== Protein content of SARS-CoV-2-infected human Caco-2 colorectal cells (1 to 230 of 7380) ==

Caco-2 colorectal adenocarcinoma cells, a common model of intestinal epithelium, were infected with a Swedish clinical isolate of SARS-CoV-2 and harvested after 24 hours. The virus can reach high titres in this line without causing much visible cell damage. Viral as well as human proteins were searched.

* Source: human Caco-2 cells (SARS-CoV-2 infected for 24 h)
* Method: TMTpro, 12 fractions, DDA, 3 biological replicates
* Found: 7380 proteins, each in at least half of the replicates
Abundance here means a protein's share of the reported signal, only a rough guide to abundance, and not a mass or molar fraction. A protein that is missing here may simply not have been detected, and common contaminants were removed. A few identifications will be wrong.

{"gene": "AHNAK", "protein": "Neuroblast differentiation-associated protein AHNAK", "organism": "Homo sapiens", "abundance (ppm)": 14000}
{"gene": "KRT18", "protein": "Keratin, type I cytoskeletal 18", "organism": "Homo sapiens", "abundance (ppm)": 11000}
{"gene": "GAPDH", "protein": "Glyceraldehyde-3-phosphate dehydrogenase", "organism": "Homo sapiens", "abundance (ppm)": 9100}
{"gene": "MYH9", "protein": "Myosin-9", "organism": "Homo sapiens", "abundance (ppm)": 6700}
{"gene": "FLNB", "protein": "Filamin-B", "organism": "Homo sapiens", "abundance (ppm)": 5800}
{"gene": "FLNA", "protein": "Filamin-A", "organism": "Homo sapiens", "abundance (ppm)": 5500}
{"gene": "PKM", "protein": "Pyruvate kinase PKM", "organism": "Homo sapiens", "abundance (ppm)": 5300}
{"gene": "H4C1", "protein": "Histone H4", "organism": "Homo sapiens", "abundance (ppm)": 4800}
{"gene": "HSPA8", "protein": "Heat shock cognate 71 kDa protein", "organism": "Homo sapiens", "abundance (ppm)": 4700}
{"gene": "ENO1", "protein": "Alpha-enolase", "organism": "Homo sapiens", "abundance (ppm)": 4700}
{"gene": "HSPD1", "protein": "60 kDa heat shock protein, mitochondrial", "organism": "Homo sapiens", "abundance (ppm)": 4600}
{"gene": "PLEC", "protein": "Plectin", "organism": "Homo sapiens", "abundance (ppm)": 4500}
{"gene": "FASN", "protein": "Fatty acid synthase", "organism": "Homo sapiens", "abundance (ppm)": 4400}
{"gene": "ANXA2", "protein": "Annexin A2", "organism": "Homo sapiens", "abundance (ppm)": 4100}
{"gene": "N", "protein": "Nucleoprotein", "organism": "Severe acute respiratory syndrome coronavirus 2", "abundance (ppm)": 3900}
{"gene": "NPM1", "protein": "Nucleophosmin", "organism": "Homo sapiens", "abundance (ppm)": 3900}
{"gene": "HNRNPU", "protein": "Heterogeneous nuclear ribonucleoprotein U", "organism": "Homo sapiens", "abundance (ppm)": 3700}
{"gene": "P4HB", "protein": "Protein disulfide-isomerase", "organism": "Homo sapiens", "abundance (ppm)": 3700}
{"gene": "DSP", "protein": "Desmoplakin", "organism": "Homo sapiens", "abundance (ppm)": 3700}
{"gene": "EEF2", "protein": "Elongation factor 2", "organism": "Homo sapiens", "abundance (ppm)": 3700}
{"gene": "NCL", "protein": "Nucleolin", "organism": "Homo sapiens", "abundance (ppm)": 3600}
{"gene": "PRKDC", "protein": "DNA-dependent protein kinase catalytic subunit", "organism": "Homo sapiens", "abundance (ppm)": 3400}
{"gene": "HSPA5", "protein": "Endoplasmic reticulum chaperone BiP", "organism": "Homo sapiens", "abundance (ppm)": 3400}
{"gene": "LDHB", "protein": "L-lactate dehydrogenase B chain", "organism": "Homo sapiens", "abundance (ppm)": 3400}
{"gene": "PPIA", "protein": "Peptidyl-prolyl cis-trans isomerase A", "organism": "Homo sapiens", "abundance (ppm)": 3400}
{"gene": "HSPA4", "protein": "Heat shock 70 kDa protein 4", "organism": "Homo sapiens", "abundance (ppm)": 3100}
{"gene": "HSP90AB1", "protein": "Heat shock protein HSP 90-beta", "organism": "Homo sapiens", "abundance (ppm)": 3100}
{"gene": "DYNC1H1", "protein": "Cytoplasmic dynein 1 heavy chain 1", "organism": "Homo sapiens", "abundance (ppm)": 3100}
{"gene": "SPTAN1", "protein": "Spectrin alpha chain, non-erythrocytic 1", "organism": "Homo sapiens", "abundance (ppm)": 3100}
{"gene": "TPI1", "protein": "Triosephosphate isomerase", "organism": "Homo sapiens", "abundance (ppm)": 3000}
{"gene": "RPS2", "protein": "Small ribosomal subunit protein uS5", "organism": "Homo sapiens", "abundance (ppm)": 2800}
{"gene": "PDIA3", "protein": "Protein disulfide-isomerase A3", "organism": "Homo sapiens", "abundance (ppm)": 2800}
{"gene": "STIP1", "protein": "Stress-induced-phosphoprotein 1", "organism": "Homo sapiens", "abundance (ppm)": 2700}
{"gene": "HSPE1", "protein": "10 kDa heat shock protein, mitochondrial", "organism": "Homo sapiens", "abundance (ppm)": 2700}
{"gene": "RRBP1", "protein": "Ribosome-binding protein 1", "organism": "Homo sapiens", "abundance (ppm)": 2700}
{"gene": "LDHA", "protein": "L-lactate dehydrogenase A chain", "organism": "Homo sapiens", "abundance (ppm)": 2700}
{"gene": "SPTBN1", "protein": "Spectrin beta chain, non-erythrocytic 1", "organism": "Homo sapiens", "abundance (ppm)": 2600}
{"gene": "LRPPRC", "protein": "Leucine-rich PPR motif-containing protein, mitochondrial", "organism": "Homo sapiens", "abundance (ppm)": 2600}
{"gene": "RPS3A", "protein": "Small ribosomal subunit protein eS1", "organism": "Homo sapiens", "abundance (ppm)": 2600}
{"gene": "HNRNPM", "protein": "Heterogeneous nuclear ribonucleoprotein M", "organism": "Homo sapiens", "abundance (ppm)": 2600}
{"gene": "CLTC", "protein": "Clathrin heavy chain 1", "organism": "Homo sapiens", "abundance (ppm)": 2600}
{"gene": "HSP90B1", "protein": "Endoplasmin", "organism": "Homo sapiens", "abundance (ppm)": 2500}
{"gene": "HSP90AA1", "protein": "Heat shock protein HSP 90-alpha", "organism": "Homo sapiens", "abundance (ppm)": 2500}
{"gene": "PGK1", "protein": "Phosphoglycerate kinase 1", "organism": "Homo sapiens", "abundance (ppm)": 2500}
{"gene": "CCT5", "protein": "T-complex protein 1 subunit epsilon", "organism": "Homo sapiens", "abundance (ppm)": 2500}
{"gene": "HNRNPA2B1", "protein": "Heterogeneous nuclear ribonucleoproteins A2/B1", "organism": "Homo sapiens", "abundance (ppm)": 2500}
{"gene": "HSPA9", "protein": "Stress-70 protein, mitochondrial", "organism": "Homo sapiens", "abundance (ppm)": 2400}
{"gene": "EEF1G", "protein": "Elongation factor 1-gamma", "organism": "Homo sapiens", "abundance (ppm)": 2300}
{"gene": "CCT8", "protein": "T-complex protein 1 subunit theta", "organism": "Homo sapiens", "abundance (ppm)": 2300}
{"gene": "ALDOA", "protein": "Fructose-bisphosphate aldolase A", "organism": "Homo sapiens", "abundance (ppm)": 2300}
{"gene": "PPIB", "protein": "Peptidyl-prolyl cis-trans isomerase B", "organism": "Homo sapiens", "abundance (ppm)": 2200}
{"gene": "LMNA", "protein": "Prelamin-A/C", "organism": "Homo sapiens", "abundance (ppm)": 2200}
{"gene": "VDAC1", "protein": "Non-selective voltage-gated ion channel VDAC1", "organism": "Homo sapiens", "abundance (ppm)": 2100}
{"gene": "IGF2BP1", "protein": "Insulin-like growth factor 2 mRNA-binding protein 1", "organism": "Homo sapiens", "abundance (ppm)": 2100}
{"gene": "XRCC6", "protein": "X-ray repair cross-complementing protein 6", "organism": "Homo sapiens", "abundance (ppm)": 2100}
{"gene": "FN1", "protein": "Fibronectin", "organism": "Homo sapiens", "abundance (ppm)": 2100}
{"gene": "SERPINH1", "protein": "Serpin H1", "organism": "Homo sapiens", "abundance (ppm)": 2100}
{"gene": "XRCC5", "protein": "X-ray repair cross-complementing protein 5", "organism": "Homo sapiens", "abundance (ppm)": 2100}
{"gene": "TKT", "protein": "Transketolase", "organism": "Homo sapiens", "abundance (ppm)": 2000}
{"gene": "CCT7", "protein": "T-complex protein 1 subunit eta", "organism": "Homo sapiens", "abundance (ppm)": 2000}
{"gene": "IQGAP1", "protein": "Ras GTPase-activating-like protein IQGAP1", "organism": "Homo sapiens", "abundance (ppm)": 2000}
{"gene": "ATP5F1A", "protein": "ATP synthase F(1) complex subunit alpha, mitochondrial", "organism": "Homo sapiens", "abundance (ppm)": 2000}
{"gene": "CSE1L", "protein": "Exportin-2", "organism": "Homo sapiens", "abundance (ppm)": 1900}
{"gene": "RPN1", "protein": "Dolichyl-diphosphooligosaccharide--protein glycosyltransferase subunit 1", "organism": "Homo sapiens", "abundance (ppm)": 1900}
{"gene": "NONO", "protein": "Non-POU domain-containing octamer-binding protein", "organism": "Homo sapiens", "abundance (ppm)": 1900}
{"gene": "YWHAE", "protein": "14-3-3 protein epsilon", "organism": "Homo sapiens", "abundance (ppm)": 1900}
{"gene": "VCP", "protein": "Transitional endoplasmic reticulum ATPase", "organism": "Homo sapiens", "abundance (ppm)": 1800}
{"gene": "CALR", "protein": "Calreticulin", "organism": "Homo sapiens", "abundance (ppm)": 1800}
{"gene": "PFN1", "protein": "Profilin-1", "organism": "Homo sapiens", "abundance (ppm)": 1800}
{"gene": "RPL6", "protein": "Large ribosomal subunit protein eL6", "organism": "Homo sapiens", "abundance (ppm)": 1800}
{"gene": "GSTP1", "protein": "Glutathione S-transferase P", "organism": "Homo sapiens", "abundance (ppm)": 1800}
{"gene": "RPS4X", "protein": "Small ribosomal subunit protein eS4, X isoform", "organism": "Homo sapiens", "abundance (ppm)": 1800}
{"gene": "ACTN4", "protein": "Alpha-actinin-4", "organism": "Homo sapiens", "abundance (ppm)": 1800}
{"gene": "RPS11", "protein": "Small ribosomal subunit protein uS17", "organism": "Homo sapiens", "abundance (ppm)": 1700}
{"gene": "EZR", "protein": "Ezrin", "organism": "Homo sapiens", "abundance (ppm)": 1700}
{"gene": "VIL1", "protein": "Villin-1", "organism": "Homo sapiens", "abundance (ppm)": 1700}
{"gene": "HNRNPA1", "protein": "Heterogeneous nuclear ribonucleoprotein A1", "organism": "Homo sapiens", "abundance (ppm)": 1700}
{"gene": "LMNB1", "protein": "Lamin-B1", "organism": "Homo sapiens", "abundance (ppm)": 1700}
{"gene": "COPA", "protein": "Coatomer subunit alpha", "organism": "Homo sapiens", "abundance (ppm)": 1600}
{"gene": "HNRNPK", "protein": "Heterogeneous nuclear ribonucleoprotein K", "organism": "Homo sapiens", "abundance (ppm)": 1600}
{"gene": "RPL4", "protein": "Large ribosomal subunit protein uL4", "organism": "Homo sapiens", "abundance (ppm)": 1600}
{"gene": "SFPQ", "protein": "Splicing factor, proline- and glutamine-rich", "organism": "Homo sapiens", "abundance (ppm)": 1600}
{"gene": "VCL", "protein": "Vinculin", "organism": "Homo sapiens", "abundance (ppm)": 1600}
{"gene": "PRDX1", "protein": "Peroxiredoxin-1", "organism": "Homo sapiens", "abundance (ppm)": 1600}
{"gene": "PDIA4", "protein": "Protein disulfide-isomerase A4", "organism": "Homo sapiens", "abundance (ppm)": 1600}
{"gene": "CTTN", "protein": "Src substrate cortactin", "organism": "Homo sapiens", "abundance (ppm)": 1600}
{"gene": "SLC3A2", "protein": "Amino acid transporter heavy chain SLC3A2", "organism": "Homo sapiens", "abundance (ppm)": 1600}
{"gene": "CCT2", "protein": "T-complex protein 1 subunit beta", "organism": "Homo sapiens", "abundance (ppm)": 1600}
{"gene": "PARP1", "protein": "Poly [ADP-ribose] polymerase 1", "organism": "Homo sapiens", "abundance (ppm)": 1600}
{"gene": "TLN1", "protein": "Talin-1", "organism": "Homo sapiens", "abundance (ppm)": 1500}
{"gene": "RPS3", "protein": "Small ribosomal subunit protein uS3", "organism": "Homo sapiens", "abundance (ppm)": 1500}
{"gene": "ATP5F1B", "protein": "ATP synthase F(1) complex subunit beta, mitochondrial", "organism": "Homo sapiens", "abundance (ppm)": 1500}
{"gene": "CCT3", "protein": "T-complex protein 1 subunit gamma", "organism": "Homo sapiens", "abundance (ppm)": 1500}
{"gene": "STAT1", "protein": "Signal transducer and activator of transcription 1-alpha/beta", "organism": "Homo sapiens", "abundance (ppm)": 1500}
{"gene": "MYOF", "protein": "Myoferlin", "organism": "Homo sapiens", "abundance (ppm)": 1500}
{"gene": "CANX", "protein": "Calnexin", "organism": "Homo sapiens", "abundance (ppm)": 1500}
{"gene": "HNRNPF", "protein": "Heterogeneous nuclear ribonucleoprotein F", "organism": "Homo sapiens", "abundance (ppm)": 1500}
{"gene": "TCP1", "protein": "T-complex protein 1 subunit alpha", "organism": "Homo sapiens", "abundance (ppm)": 1500}
{"gene": "MDH1", "protein": "Malate dehydrogenase, cytoplasmic", "organism": "Homo sapiens", "abundance (ppm)": 1400}
{"gene": "TAGLN2", "protein": "Transgelin-2", "organism": "Homo sapiens", "abundance (ppm)": 1400}
{"gene": "GLUD1", "protein": "Glutamate dehydrogenase 1, mitochondrial", "organism": "Homo sapiens", "abundance (ppm)": 1400}
{"gene": "RPL10A", "protein": "Large ribosomal subunit protein uL1", "organism": "Homo sapiens", "abundance (ppm)": 1400}
{"gene": "PRDX6", "protein": "Peroxiredoxin-6", "organism": "Homo sapiens", "abundance (ppm)": 1400}
{"gene": "KPNB1", "protein": "Importin subunit beta-1", "organism": "Homo sapiens", "abundance (ppm)": 1400}
{"gene": "ACLY", "protein": "ATP-citrate synthase", "organism": "Homo sapiens", "abundance (ppm)": 1400}
{"gene": "SF3B1", "protein": "Splicing factor 3B subunit 1", "organism": "Homo sapiens", "abundance (ppm)": 1400}
{"gene": "COPB2", "protein": "Coatomer subunit beta'", "organism": "Homo sapiens", "abundance (ppm)": 1400}
{"gene": "WDR1", "protein": "WD repeat-containing protein 1", "organism": "Homo sapiens", "abundance (ppm)": 1400}
{"gene": "DDX21", "protein": "Nucleolar RNA helicase 2", "organism": "Homo sapiens", "abundance (ppm)": 1400}
{"gene": "AARS1", "protein": "Alanine--tRNA ligase, cytoplasmic", "organism": "Homo sapiens", "abundance (ppm)": 1400}
{"gene": "EPRS1", "protein": "Bifunctional glutamate/proline--tRNA ligase", "organism": "Homo sapiens", "abundance (ppm)": 1400}
{"gene": "SNRNP200", "protein": "U5 small nuclear ribonucleoprotein 200 kDa helicase", "organism": "Homo sapiens", "abundance (ppm)": 1400}
{"gene": "UGP2", "protein": "UTP--glucose-1-phosphate uridylyltransferase", "organism": "Homo sapiens", "abundance (ppm)": 1300}
{"gene": "RPL7", "protein": "Large ribosomal subunit protein uL30", "organism": "Homo sapiens", "abundance (ppm)": 1300}
{"gene": "GDI2", "protein": "Rab GDP dissociation inhibitor beta", "organism": "Homo sapiens", "abundance (ppm)": 1300}
{"gene": "TFRC", "protein": "Transferrin receptor protein 1", "organism": "Homo sapiens", "abundance (ppm)": 1300}
{"gene": "RPL3", "protein": "Large ribosomal subunit protein uL3", "organism": "Homo sapiens", "abundance (ppm)": 1300}
{"gene": "CCT4", "protein": "T-complex protein 1 subunit delta", "organism": "Homo sapiens", "abundance (ppm)": 1300}
{"gene": "PLS3", "protein": "Plastin-3", "organism": "Homo sapiens", "abundance (ppm)": 1300}
{"gene": "TPR", "protein": "Nucleoprotein TPR", "organism": "Homo sapiens", "abundance (ppm)": 1300}
{"gene": "RARS1", "protein": "Arginine--tRNA ligase, cytoplasmic", "organism": "Homo sapiens", "abundance (ppm)": 1300}
{"gene": "PPA1", "protein": "Inorganic pyrophosphatase", "organism": "Homo sapiens", "abundance (ppm)": 1300}
{"gene": "ILF3", "protein": "Interleukin enhancer-binding factor 3", "organism": "Homo sapiens", "abundance (ppm)": 1300}
{"gene": "TALDO1", "protein": "Transaldolase", "organism": "Homo sapiens", "abundance (ppm)": 1300}
{"gene": "HMGB1", "protein": "High mobility group protein B1", "organism": "Homo sapiens", "abundance (ppm)": 1300}
{"gene": "SLC25A3", "protein": "Solute carrier family 25 member 3", "organism": "Homo sapiens", "abundance (ppm)": 1300}
{"gene": "MATR3", "protein": "Matrin-3", "organism": "Homo sapiens", "abundance (ppm)": 1300}
{"gene": "DHX9", "protein": "ATP-dependent RNA helicase A", "organism": "Homo sapiens", "abundance (ppm)": 1300}
{"gene": "RPL7A", "protein": "Large ribosomal subunit protein eL8", "organism": "Homo sapiens", "abundance (ppm)": 1300}
{"gene": "AHCY", "protein": "Adenosylhomocysteinase", "organism": "Homo sapiens", "abundance (ppm)": 1300}
{"gene": "RAN", "protein": "GTP-binding nuclear protein Ran", "organism": "Homo sapiens", "abundance (ppm)": 1200}
{"gene": "EIF4G1", "protein": "Eukaryotic translation initiation factor 4 gamma 1", "organism": "Homo sapiens", "abundance (ppm)": 1200}
{"gene": "EEF1B2", "protein": "Elongation factor 1-beta", "organism": "Homo sapiens", "abundance (ppm)": 1200}
{"gene": "TOP1", "protein": "DNA topoisomerase 1", "organism": "Homo sapiens", "abundance (ppm)": 1200}
{"gene": "GANAB", "protein": "Neutral alpha-glucosidase AB", "organism": "Homo sapiens", "abundance (ppm)": 1200}
{"gene": "HNRNPA3", "protein": "Heterogeneous nuclear ribonucleoprotein A3", "organism": "Homo sapiens", "abundance (ppm)": 1200}
{"gene": "HSPA1B", "protein": "Heat shock 70 kDa protein 1B", "organism": "Homo sapiens", "abundance (ppm)": 1200}
{"gene": "CTNNA1", "protein": "Catenin alpha-1", "organism": "Homo sapiens", "abundance (ppm)": 1200}
{"gene": "CFL1", "protein": "Cofilin-1", "organism": "Homo sapiens", "abundance (ppm)": 1200}
{"gene": "ANXA6", "protein": "Annexin A6", "organism": "Homo sapiens", "abundance (ppm)": 1200}
{"gene": "RPS16", "protein": "Small ribosomal subunit protein uS9", "organism": "Homo sapiens", "abundance (ppm)": 1200}
{"gene": "RACK1", "protein": "Small ribosomal subunit protein RACK1", "organism": "Homo sapiens", "abundance (ppm)": 1200}
{"gene": "PHB2", "protein": "Prohibitin-2", "organism": "Homo sapiens", "abundance (ppm)": 1200}
{"gene": "PRPF8", "protein": "Pre-mRNA-processing-splicing factor 8", "organism": "Homo sapiens", "abundance (ppm)": 1200}
{"gene": "NUMA1", "protein": "Nuclear mitotic apparatus protein 1", "organism": "Homo sapiens", "abundance (ppm)": 1200}
{"gene": "ACAA2", "protein": "3-ketoacyl-CoA thiolase, mitochondrial", "organism": "Homo sapiens", "abundance (ppm)": 1200}
{"gene": "PDLIM1", "protein": "PDZ and LIM domain protein 1", "organism": "Homo sapiens", "abundance (ppm)": 1100}
{"gene": "HYOU1", "protein": "Hypoxia up-regulated protein 1", "organism": "Homo sapiens", "abundance (ppm)": 1100}
{"gene": "HNRNPL", "protein": "Heterogeneous nuclear ribonucleoprotein L", "organism": "Homo sapiens", "abundance (ppm)": 1100}
{"gene": "ACTN1", "protein": "Alpha-actinin-1", "organism": "Homo sapiens", "abundance (ppm)": 1100}
{"gene": "ANXA3", "protein": "Annexin A3", "organism": "Homo sapiens", "abundance (ppm)": 1100}
{"gene": "TRIM28", "protein": "Transcription intermediary factor 1-beta", "organism": "Homo sapiens", "abundance (ppm)": 1100}
{"gene": "SSB", "protein": "Lupus La protein", "organism": "Homo sapiens", "abundance (ppm)": 1100}
{"gene": "YWHAZ", "protein": "14-3-3 protein zeta/delta", "organism": "Homo sapiens", "abundance (ppm)": 1100}
{"gene": "ACAT1", "protein": "Acetyl-CoA acetyltransferase, mitochondrial", "organism": "Homo sapiens", "abundance (ppm)": 1100}
{"gene": "SUPT16H", "protein": "FACT complex subunit SPT16", "organism": "Homo sapiens", "abundance (ppm)": 1100}
{"gene": "ATP1A1", "protein": "Sodium/potassium-transporting ATPase subunit alpha-1", "organism": "Homo sapiens", "abundance (ppm)": 1100}
{"gene": "MTHFD1", "protein": "C-1-tetrahydrofolate synthase, cytoplasmic", "organism": "Homo sapiens", "abundance (ppm)": 1100}
{"gene": "RPL23A", "protein": "Large ribosomal subunit protein uL23", "organism": "Homo sapiens", "abundance (ppm)": 1100}
{"gene": "TAGLN", "protein": "Transgelin", "organism": "Homo sapiens", "abundance (ppm)": 1100}
{"gene": "COPB1", "protein": "Coatomer subunit beta", "organism": "Homo sapiens", "abundance (ppm)": 1100}
{"gene": "RPL5", "protein": "Large ribosomal subunit protein uL18", "organism": "Homo sapiens", "abundance (ppm)": 1100}
{"gene": "CALM3", "protein": "Calmodulin-3", "organism": "Homo sapiens", "abundance (ppm)": 1100}
{"gene": "SND1", "protein": "Staphylococcal nuclease domain-containing protein 1", "organism": "Homo sapiens", "abundance (ppm)": 1100}
{"gene": "HSPH1", "protein": "Heat shock protein 105 kDa", "organism": "Homo sapiens", "abundance (ppm)": 1100}
{"gene": "RALY", "protein": "RNA-binding protein Raly", "organism": "Homo sapiens", "abundance (ppm)": 1100}
{"gene": "SLC2A3", "protein": "Solute carrier family 2, facilitated glucose transporter member 3", "organism": "Homo sapiens", "abundance (ppm)": 1100}
{"gene": "MDH2", "protein": "Malate dehydrogenase, mitochondrial", "organism": "Homo sapiens", "abundance (ppm)": 1100}
{"gene": "KARS1", "protein": "Lysine--tRNA ligase", "organism": "Homo sapiens", "abundance (ppm)": 1100}
{"gene": "TUFM", "protein": "Elongation factor Tu, mitochondrial", "organism": "Homo sapiens", "abundance (ppm)": 1100}
{"gene": "MKI67", "protein": "Proliferation marker protein Ki-67", "organism": "Homo sapiens", "abundance (ppm)": 1100}
{"gene": "STRAP", "protein": "Serine-threonine kinase receptor-associated protein", "organism": "Homo sapiens", "abundance (ppm)": 1100}
{"gene": "ARCN1", "protein": "Coatomer subunit delta", "organism": "Homo sapiens", "abundance (ppm)": 1000}
{"gene": "RPS7", "protein": "Small ribosomal subunit protein eS7", "organism": "Homo sapiens", "abundance (ppm)": 1000}
{"gene": "TFAM", "protein": "Transcription factor A, mitochondrial", "organism": "Homo sapiens", "abundance (ppm)": 1000}
{"gene": "HADHA", "protein": "Trifunctional enzyme subunit alpha, mitochondrial", "organism": "Homo sapiens", "abundance (ppm)": 1000}
{"gene": "ANXA5", "protein": "Annexin A5", "organism": "Homo sapiens", "abundance (ppm)": 1000}
{"gene": "PAICS", "protein": "Bifunctional phosphoribosylaminoimidazole carboxylase/phosphoribosylaminoimidazole succinocarboxamide synthetase", "organism": "Homo sapiens", "abundance (ppm)": 1000}
{"gene": "ECHS1", "protein": "Enoyl-CoA hydratase, mitochondrial", "organism": "Homo sapiens", "abundance (ppm)": 1000}
{"gene": "FKBP4", "protein": "Peptidyl-prolyl cis-trans isomerase FKBP4", "organism": "Homo sapiens", "abundance (ppm)": 1000}
{"gene": "RPS19", "protein": "Small ribosomal subunit protein eS19", "organism": "Homo sapiens", "abundance (ppm)": 1000}
{"gene": "ATIC", "protein": "Bifunctional purine biosynthesis protein ATIC", "organism": "Homo sapiens", "abundance (ppm)": 1000}
{"gene": "CGN", "protein": "Cingulin", "organism": "Homo sapiens", "abundance (ppm)": 1000}
{"gene": "GOT2", "protein": "Aspartate aminotransferase, mitochondrial", "organism": "Homo sapiens", "abundance (ppm)": 1000}
{"gene": "PRKCSH", "protein": "Glucosidase 2 subunit beta", "organism": "Homo sapiens", "abundance (ppm)": 1000}
{"gene": "GCN1", "protein": "Stalled ribosome sensor GCN1", "organism": "Homo sapiens", "abundance (ppm)": 1000}
{"gene": "KTN1", "protein": "Kinectin", "organism": "Homo sapiens", "abundance (ppm)": 1000}
{"gene": "GPI", "protein": "Glucose-6-phosphate isomerase", "organism": "Homo sapiens", "abundance (ppm)": 1000}
{"gene": "S", "protein": "Spike glycoprotein", "organism": "Severe acute respiratory syndrome coronavirus 2", "abundance (ppm)": 1000}
{"gene": "SF3B3", "protein": "Splicing factor 3B subunit 3", "organism": "Homo sapiens", "abundance (ppm)": 1000}
{"gene": "PPL", "protein": "Periplakin", "organism": "Homo sapiens", "abundance (ppm)": 990}
{"gene": "VDAC2", "protein": "Non-selective voltage-gated ion channel VDAC2", "organism": "Homo sapiens", "abundance (ppm)": 990}
{"gene": "XPO1", "protein": "Exportin-1", "organism": "Homo sapiens", "abundance (ppm)": 980}
{"gene": "LRRC59", "protein": "Leucine-rich repeat-containing protein 59", "organism": "Homo sapiens", "abundance (ppm)": 980}
{"gene": "MCM4", "protein": "DNA replication licensing factor MCM4", "organism": "Homo sapiens", "abundance (ppm)": 970}
{"gene": "TGM2", "protein": "Protein-glutamine gamma-glutamyltransferase 2", "organism": "Homo sapiens", "abundance (ppm)": 970}
{"gene": "HMGB2", "protein": "High mobility group protein B2", "organism": "Homo sapiens", "abundance (ppm)": 970}
{"gene": "HNRNPD", "protein": "Heterogeneous nuclear ribonucleoprotein D0", "organism": "Homo sapiens", "abundance (ppm)": 970}
{"gene": "CCT6A", "protein": "T-complex protein 1 subunit zeta", "organism": "Homo sapiens", "abundance (ppm)": 960}
{"gene": "DDX3X", "protein": "ATP-dependent RNA helicase DDX3X", "organism": "Homo sapiens", "abundance (ppm)": 960}
{"gene": "GTF2I", "protein": "General transcription factor II-I", "organism": "Homo sapiens", "abundance (ppm)": 950}
{"gene": "MAP4", "protein": "Microtubule-associated protein 4", "organism": "Homo sapiens", "abundance (ppm)": 950}
{"gene": "UCHL1", "protein": "Ubiquitin carboxyl-terminal hydrolase isozyme L1", "organism": "Homo sapiens", "abundance (ppm)": 940}
{"gene": "DDB1", "protein": "DNA damage-binding protein 1", "organism": "Homo sapiens", "abundance (ppm)": 930}
{"gene": "PARK7", "protein": "Parkinson disease protein 7", "organism": "Homo sapiens", "abundance (ppm)": 930}
{"gene": "PSMD1", "protein": "26S proteasome non-ATPase regulatory subunit 1", "organism": "Homo sapiens", "abundance (ppm)": 930}
{"gene": "PGD", "protein": "6-phosphogluconate dehydrogenase, decarboxylating", "organism": "Homo sapiens", "abundance (ppm)": 930}
{"gene": "IMMT", "protein": "MICOS complex subunit MIC60", "organism": "Homo sapiens", "abundance (ppm)": 920}
{"gene": "CKB", "protein": "Creatine kinase B-type", "organism": "Homo sapiens", "abundance (ppm)": 920}
{"gene": "ANXA1", "protein": "Annexin A1", "organism": "Homo sapiens", "abundance (ppm)": 910}
{"gene": "RPS17", "protein": "Small ribosomal subunit protein eS17", "organism": "Homo sapiens", "abundance (ppm)": 910}
{"gene": "JUP", "protein": "Junction plakoglobin", "organism": "Homo sapiens", "abundance (ppm)": 910}
{"gene": "CAND1", "protein": "Cullin-associated NEDD8-dissociated protein 1", "organism": "Homo sapiens", "abundance (ppm)": 910}
{"gene": "COPG1", "protein": "Coatomer subunit gamma-1", "organism": "Homo sapiens", "abundance (ppm)": 910}
{"gene": "HDGF", "protein": "Hepatoma-derived growth factor", "organism": "Homo sapiens", "abundance (ppm)": 900}
{"gene": "UBA1", "protein": "Ubiquitin-like modifier-activating enzyme 1", "organism": "Homo sapiens", "abundance (ppm)": 900}
{"gene": "RPL8", "protein": "Large ribosomal subunit protein uL2", "organism": "Homo sapiens", "abundance (ppm)": 890}
{"gene": "TCOF1", "protein": "Treacle protein", "organism": "Homo sapiens", "abundance (ppm)": 890}
{"gene": "H1-5", "protein": "Histone H1.5", "organism": "Homo sapiens", "abundance (ppm)": 880}
{"gene": "COTL1", "protein": "Coactosin-like protein", "organism": "Homo sapiens", "abundance (ppm)": 880}
{"gene": "MAPRE1", "protein": "Microtubule-associated protein RP/EB family member 1", "organism": "Homo sapiens", "abundance (ppm)": 880}
{"gene": "MYO1D", "protein": "Unconventional myosin-Id", "organism": "Homo sapiens", "abundance (ppm)": 880}
{"gene": "ALDH7A1", "protein": "Alpha-aminoadipic semialdehyde dehydrogenase", "organism": "Homo sapiens", "abundance (ppm)": 880}
{"gene": "LAP3", "protein": "Cytosol aminopeptidase", "organism": "Homo sapiens", "abundance (ppm)": 870}
{"gene": "FKBP3", "protein": "Peptidyl-prolyl cis-trans isomerase FKBP3", "organism": "Homo sapiens", "abundance (ppm)": 870}
{"gene": "RPL12", "protein": "Large ribosomal subunit protein uL11", "organism": "Homo sapiens", "abundance (ppm)": 870}
{"gene": "EIF3A", "protein": "Eukaryotic translation initiation factor 3 subunit A", "organism": "Homo sapiens", "abundance (ppm)": 860}
{"gene": "PABPC1", "protein": "Polyadenylate-binding protein 1", "organism": "Homo sapiens", "abundance (ppm)": 860}
{"gene": "ALDH18A1", "protein": "Delta-1-pyrroline-5-carboxylate synthase", "organism": "Homo sapiens", "abundance (ppm)": 850}
{"gene": "PTBP1", "protein": "Polypyrimidine tract-binding protein 1", "organism": "Homo sapiens", "abundance (ppm)": 850}

Host epithelial and housekeeping proteins such as AHNAK, keratin 18 and GAPDH rank highest. The viral nucleoprotein appears among the top twenty proteins, showing that viral protein is being produced. Values are each protein's share of the total protein signal, not absolute amounts.